KH domain-containing, RNA-binding, signal transduction-associated protein 1 (Khdrbs1), Cricetulus griseus

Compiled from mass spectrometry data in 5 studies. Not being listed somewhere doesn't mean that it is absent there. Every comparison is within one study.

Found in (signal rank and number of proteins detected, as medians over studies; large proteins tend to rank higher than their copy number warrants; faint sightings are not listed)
• CHO-K1GS cells [rank 360 of 4700 (1 study)]
• CHO-K1 cells [rank 510 of 3700 (4 studies, 140 to 940)]

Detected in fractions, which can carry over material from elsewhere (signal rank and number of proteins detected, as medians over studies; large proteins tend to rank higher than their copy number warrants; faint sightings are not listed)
• CHO cells, culture medium [rank 410 of 1400 (1 study)]